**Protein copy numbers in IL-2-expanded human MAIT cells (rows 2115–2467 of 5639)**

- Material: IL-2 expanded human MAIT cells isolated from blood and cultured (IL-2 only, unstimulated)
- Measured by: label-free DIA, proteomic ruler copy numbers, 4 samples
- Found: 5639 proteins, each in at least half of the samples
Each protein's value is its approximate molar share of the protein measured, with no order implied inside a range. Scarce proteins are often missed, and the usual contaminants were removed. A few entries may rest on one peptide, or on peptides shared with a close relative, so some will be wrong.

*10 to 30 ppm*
- ABCD3
- ACAP2
- ACP2
- ADA2
- AGAP2
- AGFG1
- AGO2
- AGPAT5
- ALG2
- ALKBH5
- AOAH
- AP1S1
- APOO
- AQR
- ARFGAP2
- ARHGAP15
- ARHGAP18
- ARHGAP30
- ARL6IP1
- ARMT1
- ASAH1
- ASL
- ATAD1
- ATG3
- ATG4B
- ATP13A1
- ATXN2L
- AURKB
- BABAM1
- BAG6
- BCKDHB
- BCL7C
- BOP1
- BYSL
- C11orf98
- CASP8
- CCDC22
- CCS
- CD6
- CDK5RAP3
- CETN2
- CGAS
- CHD3
- CHERP
- CISD3
- CKAP5
- CLASP1
- CLEC2B
- CLINT1
- CLPX
- CMC1
- CNOT9
- COMMD2
- COPS7B
- COQ6
- COX7A2L
- CPSF1
- CPSF2
- CPSF3
- CPSF4
- CSTF3
- CUL1
- CUL2
- CUL3
- CUTC
- CXorf38
- CYBA
- DAP3
- DBT
- DCAF7
- DCAF8
- DCTN4
- DDI2
- DDX50
- DFFA
- DHRS4
- DHX16
- DHX30
- DIMT1
- DNAJA3
- DNAJC11
- DNAJC3
- DNASE2
- DNTTIP1
- DPF2
- DTX3L
- DYNLT1
- EBNA1BP2
- ECPAS
- EDC3
- EGR2
- EIF2B3
- EIF2B5
- ELAC2
- ELF1
- EMC2
- EMC7
- EML3
- EMP3
- EPS15
- ERCC2
- ERG28
- ERLIN2
- ETFDH
- EXOSC5
- EXOSC7
- EXOSC8
- EXOSC9
- FAM50A
- FBXO6
- FDX1
- FECH
- FIP1L1
- FSCN1
- FTO
- FUT8
- FYTTD1
- GABPA
- GAK
- GALNT1
- GATD1
- GBE1
- GBF1
- GIT1
- GLG1
- GMDS
- GMPR2
- GNL3
- GNPDA2
- GOLPH3
- GPKOW
- GPX1
- GRSF1
- GSK3B
- GSN
- GTF2F2
- GTF3C5
- GTPBP1
- GYS1
- GZMH
- HARS2
- HAVCR2
- HDAC2
- HDGFL2
- HDLBP
- HLA-DPA1
- HPF1
- HSP90AA4P
- HSPA14
- HSPA1L
- IFITM2
- IMP3
- IMPDH1
- INPP4A
- IPO4
- ITGA4
- ITGB1
- KDM2A
- KIFC1
- LAS1L
- LGALS8
- LIG1
- LSM1
- LSM14A
- LUC7L3
- LUZP1
- LYRM7
- MAP2K4
- MAP7D1
- MAVS
- MEMO1
- MMAB
- MPC2
- MPG
- MRPL10
- MRPL12
- MRPL14
- MRPL2
- MRPL37
- MRPL38
- MRPL39
- MRPL4
- MRPL45
- MRPL47
- MRPL49
- MRPL55
- MRPL9
- MRPS11
- MRPS25
- MRPS26
- MRPS27
- MRPS31
- MRPS9
- MRRF
- MSI2
- MTHFD1L
- MTX2
- MVK
- MX1
- MYD88
- MYO9B
- NACC1
- NAPG
- NCAPG
- NCBP2
- NCEH1
- NDUFAF2
- NDUFAF3
- NDUFS4
- NELFA
- NELFB
- NIBAN2
- NOC4L
- NOP16
- NRBP1
- NSFL1C
- NSUN5
- NUCB1
- NUDT4
- NUP107
- NUP153
- NUP58
- NUP88
- NUSAP1
- OASL
- OPA1
- OPTN
- OSBPL3
- OSBPL8
- PAF1
- PANK4
- PAPOLA
- PCID2
- PCYOX1
- PDCL3
- PELO
- PELP1
- PGP
- PICALM
- PIGS
- PITPNA
- PLEKHO2
- POGLUT1
- POGLUT3
- POLR1C
- POLR2A
- PPM1A
- PPP1R2
- PPP4R2
- PPP4R3A
- PRCP
- PRKCH
- PRKD2
- PRPF3
- PRPF40A
- PSMB6
- PSTPIP1
- PTCD3
- PTGES2
- PTP4A2
- PTPN11
- PTPN9
- PWP2
- QDPR
- QNG1
- QRICH1
- RAB43
- RABL3
- RALA
- RANBP2
- RANBP3
- RASA2
- RASSF5
- RBBP5
- RGS14
- RGS19
- RHOT2
- RNASEH2B
- RNF126
- ROCK1
- RPF2
- RPP30
- RRAGA
- RRBP1
- RRP1
- RRP12
- RRP9
- RRS1
- RTF1
- RTF2
- RUNX1
- RUNX2
- SATB1
- SEC62
- SELENOT
- SERF2
- SERPINB8
- SFXN2
- SGPL1
- SLAMF6
- SLC2A1
- SLC30A7
- SMARCA2
- SNX12
- SNX5
- SSU72
- STAMBPL1
- STK38
- STX11
- SUPT6H
- TACO1
- TBL2
- TBL3
- TBXAS1
- TFG
- THOC3
- TIMM13
- TIMM23
- TIMM50
- TMEM11
- TMEM126A
- TMEM214
- TNFAIP8L2
- TNFRSF18
- TOLLIP
- TPMT
- TPRKB
- TRABD
- TRAPPC2L
- TRAT1
- TRIM21
- TRIP13
- TSR1
- TTC39C
- TUBB6
- TXNIP
- TYMS
- U2SURP
- UQCC1
- USP15
- VCL
- VPS26B
- VPS28
- VPS4A
- WDR11
- WDR77
- XPO5
- XRCC1
- YARS2
- YRDC
- ZBTB8OS
- ZC3H15
- ZC3HAV1L